NDUFC2 – NADH dehydrogenase [ubiquinone] 1 subunit C2 in Sus scrofa

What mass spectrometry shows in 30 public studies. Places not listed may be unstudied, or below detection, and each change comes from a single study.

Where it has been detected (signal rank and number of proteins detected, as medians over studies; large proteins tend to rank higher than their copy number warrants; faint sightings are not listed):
- heart | rank 120 of 2400 (1 study)
- left atrium | rank 300 of 5200 (1 study)
- right ventricle | rank 300 of 5000 (1 study)
- right atrium | rank 340 of 5200 (1 study)
- heart left ventricle | rank 240 of 2400 (2 studies, 200 to 280)
- duodenum | rank 380 of 3500 (1 study)
- liver | rank 490 of 5600 (1 study)
- longissimus dorsi muscle | rank 490 of 5100 (1 study)
- left ventricle | rank 540 of 5000 (1 study)
- proximal colon | rank 480 of 3500 (1 study)
- stomach pylorus | rank 490 of 3000 (1 study)
- sperm | rank 370 of 1700 (1 study)
- cecum | rank 550 of 3500 (1 study)
- pancreas | rank 790 of 6500 (2 studies, 520 to 1100)
- skeletal muscle | rank 450 of 1900 (2 studies, 390 to 500)
- oocytes | rank 440 of 1700 (1 study)
- caudate nucleus | rank 850 of 5100 (1 study)
- distal colon | rank 700 of 3200 (1 study)
- sperm | rank 550 of 1500 (2 studies, 530 to 570)
- pancreatic ductal organoids | rank 1300 of 8300 (1 study)
- stomach fundus | rank 700 of 2400 (1 study)
- jejunum | rank 840 of 3500 (1 study)
- heart | rank 590 of 1400 (1 study)
- anterior pituitary cells | rank 1300 of 6400 (1 study)
- lung | rank 1300 of 6100 (1 study)
- ileum | rank 1000 of 3300 (1 study)
- cerebral cortex | rank 1400 of 4600 (1 study)
- pituitary gland | rank 1700 of 6400 (1 study)
- vocal fold | rank 950 of 1600 (1 study)
- IPEC-J2 cells (Sus scrofa with Salmonella enterica) | rank 1200 of 2100 (1 study)
- breast | rank 1200 of 2200 (1 study)
- fermented sausage (Sus scrofa with Lactococcus lactis) | rank 1200 of 1900 (1 study)
- kidney | rank 1800 of 3300 (1 study)
- lung | rank 2200 of 4600 (1 study)
- granulosa cells | rank 2000 of 3700 (2 studies, 1900 to 2200)
- endometrium | rank 2600 of 5100 (1 study)

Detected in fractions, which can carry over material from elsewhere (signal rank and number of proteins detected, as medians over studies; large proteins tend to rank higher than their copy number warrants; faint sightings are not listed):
- gastric parietal cells, stimulation-associated vesicles | rank 500 of 2400 (1 study)
- gastric parietal cells, tubulovesicles | rank 520 of 2400 (1 study)

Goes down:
- longissimus dorsi muscle of small-body Lijiang pigs | 6 months vs 0 months old, small-body Lijiang pigs | 1.7-fold (n=3)